**Polar metabolites in Hsp90alpha knockout versus wild-type human HEK293 cells**

HEK293 cells lacking Hsp90alpha (HSP90AA1), made by CRISPR/Cas9, were compared with the parental wild-type line after 18 hours of growth with 13C-labelled glucose. Hsp90alpha is the stress-inducible cytosolic isoform of the Hsp90 chaperone, which folds and stabilises hundreds of client proteins, and part of the Hsp90 pool is found in mitochondria. Methanol extracts were profiled by hydrophilic interaction chromatography with negative-mode mass spectrometry.

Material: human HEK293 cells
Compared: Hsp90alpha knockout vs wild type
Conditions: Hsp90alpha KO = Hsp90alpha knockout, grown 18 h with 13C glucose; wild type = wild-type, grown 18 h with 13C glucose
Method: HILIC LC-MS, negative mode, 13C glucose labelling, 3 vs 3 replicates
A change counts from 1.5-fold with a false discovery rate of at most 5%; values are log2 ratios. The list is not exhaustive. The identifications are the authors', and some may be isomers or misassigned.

Of 151 compounds compared, 1 was higher and none lower in “Hsp90alpha KO” than in “wild type”.

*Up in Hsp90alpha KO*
molecule,log2_ratio,consistent_replicates
6-Phosphogluconic acid,+0.8,3/3

One of 151 metabolites passed the test: 6-phosphogluconate, an oxidative pentose phosphate pathway intermediate formed from glucose 6-phosphate by glucose-6-phosphate dehydrogenase and 6-phosphogluconolactonase. A similar rise was seen in cells lacking the other isoform, Hsp90beta, supporting a link to Hsp90 loss rather than to the particular clone. The knockout is nonetheless a single engineered line compared with its parent, so the three replicates are repeat cultures of one clone rather than independent lines.